== Small molecules in roots of four-month-old holm oak (Quercus ilex) seedlings by GC-MS ==

Holm oak is a drought-tolerant Mediterranean evergreen oak studied for use in reforestation. Seedlings grown for four months from acorns of a single tree in a controlled chamber provided roots that were freeze-dried and extracted with methanol, chloroform and water into polar and non-polar fractions for GC-MS.

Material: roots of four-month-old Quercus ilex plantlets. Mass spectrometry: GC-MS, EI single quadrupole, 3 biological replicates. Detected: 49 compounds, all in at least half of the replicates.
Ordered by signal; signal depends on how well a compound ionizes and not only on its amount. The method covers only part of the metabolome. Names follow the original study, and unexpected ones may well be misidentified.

- Glucose
- Sucrose
- Catechin
- myo-Inositol
- Quinic acid
- Linoleic acid
- Viburnitol
- Citric acid
- Lactic acid
- Galactose
- Glutamic acid
- Maleic acid
- Galacturonic acid
- Alanine
- Asparagine
- Rhamnose
- Valine
- Oleic acid
- GABA
- Glycerol
- Pyroglutamic acid
- Epigallocatechin
- Succinic acid
- Serine
- Palmitic acid
- Proline
- Stearic acid
- Isoleucine
- Glycolic acid
- Gallic acid
- Fumaric acid
- Threonine
- Mannitol
- Fructose
- Salicylic acid
- Oxalic acid
- cis-Aconitic acid
- Maltotriose
- Arabinose
- Glucose 6-phosphate
- Sorbitol
- Ribonic acid
- Galactaric acid
- Melibiose
- Pyruvic acid
- Urea
- Glyceric acid
- Xylulose
- Erythrose

Malic acid, glucose and sucrose dominate. Catechin ranks high, reflecting the flavan-3-ol and tannin chemistry of oak roots, and lactic acid is more prominent than in many plant tissues. Peak areas are uncorrected for detector response, so ranks between compounds are approximate.